**TAB1 (TGF-beta activated kinase 1 (MAP3K7) binding protein 1) in Sus scrofa**

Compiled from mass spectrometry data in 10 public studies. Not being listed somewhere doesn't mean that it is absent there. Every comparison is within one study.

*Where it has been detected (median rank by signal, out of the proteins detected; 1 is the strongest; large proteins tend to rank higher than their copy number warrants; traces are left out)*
- stomach pylorus  #1000 of 3000 (1 study)
- pancreatic ductal organoids  #2900 of 8300 (1 study)
- cerebral cortex  #2200 of 4600 (1 study)
- pancreas  #2700 of 6500 (2 studies, 2600 to 2800)
- granulosa cells  #2300 of 4300 (1 study)
- caudate nucleus  #3100 of 5100 (1 study)
- right ventricle  #3100 of 5000 (1 study)
- liver  #3200 of 5600 (1 study)
- left ventricle  #3100 of 5000 (1 study)
- left atrium  #3300 of 5200 (1 study)
- right atrium  #3300 of 5200 (1 study)
- longissimus dorsi muscle  #3300 of 5100 (1 study)
- anterior pituitary cells  #4300 of 6400 (1 study)

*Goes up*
- longissimus dorsi muscle of small-body Lijiang pigs | 6 months vs 0 months old, small-body Lijiang pigs | 1.5-fold (n=3)